## Danio rerio ppid (Peptidyl-prolyl cis-trans isomerase D)

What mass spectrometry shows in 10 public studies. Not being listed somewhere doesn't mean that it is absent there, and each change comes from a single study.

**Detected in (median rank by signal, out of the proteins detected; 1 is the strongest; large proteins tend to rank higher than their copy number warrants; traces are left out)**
- testis | #150 of 1100 (1 study)
- sperm | #300 of 4700 (1 study)
- PAC2 cells | #580 of 6400 (1 study)
- embryo | #460 of 3800 (1 study)
- larva | #290 of 1300 (1 study)
- larval trunk | #1000 of 5700 (1 study)
- endothelial cells | #620 of 2000 (1 study)
- atrium | #1300 of 5300 (1 study)
- ventricle | #1300 of 5000 (1 study)
- liver | #1800 of 5200 (1 study)
- eye | #1700 of 2700 (1 study)

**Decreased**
- zebrafish PAC2 embryonic cell line cultured cells | day 28 (late stationary phase) vs day 4 (early exponential phase) | 2.9× (n=3)
- zebrafish PAC2 embryonic cell line cultured cells | day 18 (early stationary phase) vs day 7 (mid-exponential phase) | 2.1× (n=3)